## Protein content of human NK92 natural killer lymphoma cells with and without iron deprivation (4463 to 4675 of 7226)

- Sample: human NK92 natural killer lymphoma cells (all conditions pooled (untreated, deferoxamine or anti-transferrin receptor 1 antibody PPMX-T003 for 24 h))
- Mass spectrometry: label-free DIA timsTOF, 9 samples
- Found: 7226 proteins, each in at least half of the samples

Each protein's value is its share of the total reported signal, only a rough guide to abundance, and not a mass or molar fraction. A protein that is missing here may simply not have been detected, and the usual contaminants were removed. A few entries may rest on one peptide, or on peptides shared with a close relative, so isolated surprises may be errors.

gene	accession	amount (ppm)	seen in
CDCA3	Q99618	26	9/9
TANK	Q92844	26	9/9
AIDA	Q96BJ3	26	9/9
METTL14	Q9HCE5	26	9/9
MED25	Q71SY5	26	9/9
SSNA1	O43805	26	9/9
VARS2	Q5ST30	26	9/9
SLC25A22	Q9H936	26	9/9
ANKFY1	Q9P2R3	26	9/9
NUDT15	Q9NV35	26	9/9
SLC38A9	Q8NBW4	26	9/9
ACTR10	Q9NZ32	26	9/9
SMAP2	Q8WU79	25	9/9
PINX1	Q96BK5	25	9/9
ALKBH8	Q96BT7	25	9/9
IVNS1ABP	Q9Y6Y0	25	9/9
POP7	O75817	25	9/9
ANKRD27	Q96NW4	25	9/9
FGD4	Q96M96	25	9/9
ANKRD54	Q6NXT1	25	9/9
AGTPBP1	Q9UPW5	25	9/9
TADA1	Q96BN2	25	9/9
RDH14	Q9HBH5	25	9/9
PANK2	Q9BZ23	25	9/9
USE1	Q9NZ43	25	9/9
TAF2	Q6P1X5	25	9/9
Q53G79	Q53G79	25	9/9
TEFM	Q96QE5	25	9/9
GTF2A1	P52655	25	9/9
NAAA	Q02083	25	9/9
KMT2B	Q9UMN6	25	9/9
TSPYL1	Q9H0U9	25	9/9
COMMD1	Q8N668	25	9/9
LRRC8D	Q7L1W4	25	9/9
KDM5C	P41229	25	9/9
TRIP11	Q15643	25	9/9
FAM120B	Q96EK7	25	9/9
RCHY1	Q96PM5	25	9/9
OBI1	Q5W0B1	25	9/9
CELF1	Q92879	25	9/9
DYRK1A	Q13627	25	9/9
KDM8	Q8N371	25	9/9
ITPRIPL1	Q6GPH6	25	9/9
ERI3	O43414	25	9/9
INPPL1	O15357	25	9/9
PPP1R9B	Q96SB3	25	9/9
Q2V062	Q2V062	25	9/9
EEA1	Q15075	25	9/9
IKBKG	C9J2V2	25	9/9
MPV17	P39210	25	9/9
TRIM59-IFT80	H3BRJ5	25	9/9
SECISBP2L	Q93073	25	9/9
KLC3	Q6P597	25	6/9
AFF4	Q9UHB7	25	9/9
RIN3	Q8TB24	25	9/9
ERVK3-1	B3KNS4	25	9/9
ETFDH	Q16134	25	9/9
CIZ1	Q9ULV3	25	9/9
GOLGB1	Q14789	25	9/9
CCDC91	Q7Z6B0	25	9/9
C16orf54	Q6UWD8	25	9/9
IKBKB	O14920	25	9/9
UEVLD	Q8IX04	25	9/9
CARS2	Q9HA77	25	9/9
PUS7L	Q9H0K6	25	9/9
ERGIC1	Q969X5	25	9/9
SPATS2	Q86XZ4	25	9/9
FYTTD1	Q96QD9	25	9/9
SFSWAP	Q12872	25	9/9
TMF1	P82094	25	9/9
GLA	P06280	25	9/9
METTL15	A6NJ78	25	9/9
CRK	P46108	25	9/9
AHNAK	Q09666	25	9/9
MLC1	Q15049	25	9/9
B7Z2P6	B7Z2P6	25	9/9
DTD2	Q96FN9	25	9/9
KLHDC4	Q8TBB5	25	9/9
NAGLU	P54802	25	9/9
PPIL1	Q9Y3C6	25	9/9
MTG2	Q9H4K7	25	9/9
ISY1	Q9ULR0	25	9/9
SFXN2	Q96NB2	25	9/9
CLDND1	Q9NY35	25	9/9
DDX11L8	A8MPP1	25	9/9
PELO	Q9BRX2	25	9/9
CEP43	A0A087WV25	25	9/9
DPF3	F8W7T1	25	9/9
ZNF787	Q6DD87	25	9/9
ZNHIT6	Q9NWK9	25	9/9
SPPL2B	Q8TCT7	25	9/9
GATAD1	Q8WUU5	24	9/9
ARPC5	O15511	24	9/9
FIBP	O43427	24	9/9
RAP2A	P10114	24	9/9
ARID4B	Q4LE39	24	9/9
NR3C1	P04150	24	9/9
DTL	Q9NZJ0	24	9/9
OVCA2	Q8WZ82	24	9/9
NDUFA2	O43678	24	9/9
B4DZP5	B4DZP5	24	9/9
NSMCE2	Q96MF7	24	9/9
FBXO21	O94952	24	9/9
SLC35A1	P78382	24	9/9
TAF8	Q7Z7C8	24	9/9
ZDHHC20	Q5W0Z9	24	9/9
WARS2	Q9UGM6	24	9/9
RCOR1	Q9UKL0	24	9/9
C8orf33	Q9H7E9	24	9/9
KNL1	Q8NG31	24	9/9
MACROD1	Q9BQ69	24	9/9
FARS2	O95363	24	9/9
CLEC16A	Q2KHT3	24	9/9
SAPCD2	Q86UD0	24	9/9
ARHGAP35	Q9NRY4	24	9/9
SPHK2	Q9NRA0	24	9/9
MIOS	Q9NXC5	24	9/9
NANP	Q8TBE9	24	9/9
TRIM27	P14373	24	9/9
Q6LAP8	Q6LAP8	24	9/9
ATP6V1F	Q16864	24	9/9
PRCP	P42785	24	9/9
EXOC8	Q8IYI6	24	9/9
ASMTL	O95671	24	9/9
LSM14B	Q9BX40	24	9/9
SLC30A1	Q9Y6M5	24	9/9
GZF1	Q9H116	24	9/9
DHRS13	Q6UX07	24	9/9
GLB1	P16278	24	9/9
LRSAM1	Q6UWE0	24	9/9
CLCC1	Q96S66	24	9/9
IFRD1	O00458	24	9/9
HIF1AN	Q9NWT6	24	9/9
THOC5	Q13769	24	9/9
NRBF2	Q96F24	24	9/9
KIF20B	Q96Q89	24	9/9
CHST2	Q9Y4C5	24	9/9
BPNT2	Q9NX62	24	9/9
TLE3	Q04726	24	9/9
TAF9	Q16594	24	9/9
GSDMD	P57764	24	9/9
ARHGAP11A	Q6P4F7	24	9/9
NDC80	O14777	24	9/9
TST	Q16762	24	9/9
OGFOD2	Q6N063	24	9/9
SYNJ1	O43426	24	9/9
CNK3/IPCEF1	G9CGD6	24	9/9
CMIP	Q8IY22	24	9/9
USP37	Q86T82	24	9/9
MAN1A1	P33908	24	9/9
CHMP4A	Q9BY43	24	9/9
KLHL11	Q9NVR0	24	9/9
RAD18	Q9NS91	24	9/9
TERF1	P54274	24	9/9
SIRT6	Q8N6T7	24	9/9
THEM6	Q8WUY1	24	9/9
SORT1	Q99523	24	9/9
MEF2D/DAZAP1	Q5IRN4	24	9/9
EIF1B	O60739	24	9/9
MMAB	Q96EY8	24	9/9
MALT1	Q9UDY8	24	9/9
TIMM29	Q9BSF4	24	9/9
DKFZp686A13234	Q6MZS5	24	9/9
LDHC	P07864	24	9/9
GUK1	B1ANH0	24	9/9
POLR1F	Q3B726	24	9/9
ZNF593	O00488	24	8/9
SMPD1	P17405	24	9/9
RPS6KA4	O75676	24	9/9
TSC22D2	O75157	23	9/9
ARID2	Q68CP9	23	9/9
SUN1	O94901	23	9/9
SCRIB	Q14160	23	9/9
ABHD5	Q8WTS1	23	9/9
RPF1	Q9H9Y2	23	9/9
ABI1	Q8IZP0	23	9/9
POM121	Q96HA1	23	9/9
GMPPB	Q9Y5P6	23	9/9
LY75	O60449	23	9/9
SMG7	Q92540	23	9/9
B4E2F2	B4E2F2	23	9/9
VRK2	Q86Y07	23	9/9
POU2F1	P14859	23	9/9
NUFIP1	Q9UHK0	23	9/9
CYB5R4	Q7L1T6	23	9/9
ROCK2	O75116	23	9/9
RCL1	Q9Y2P8	23	9/9
ACD	Q96AP0	23	9/9
WFS1	O76024	23	9/9
ZNFX1	Q9P2E3	23	9/9
PDK2	Q15119	23	9/9
BDH1	Q02338	23	9/9
MOCS3	O95396	23	9/9
CRTAP	O75718	23	9/9
DDX59	Q5T1V6	23	9/9
ADARB1	P78563	23	9/9
GET1	O00258	23	9/9
WDR70	Q9NW82	23	9/9
BICRA	Q9NZM4	23	9/9
OSBPL2	Q9H1P3	23	9/9
LIG4	P49917	23	9/9
IRAK1	P51617	23	9/9
RED1	Q86XN4	23	9/9
FNTB	P49356	23	9/9
SLFN5	Q08AF3	23	9/9
UBE2R2	Q712K3	23	9/9
ZNF316	A6NFI3	23	9/9
ZBTB38	Q8NAP3	23	9/9
ZRSR2	A0A8I5KSD0	23	9/9
TIMM9	Q9Y5J7	23	9/9
FXR2	A0A994J7P9	23	9/9
BRCA1	A0A2R8Y7V5	23	9/9
HACD2	Q6Y1H2	23	9/9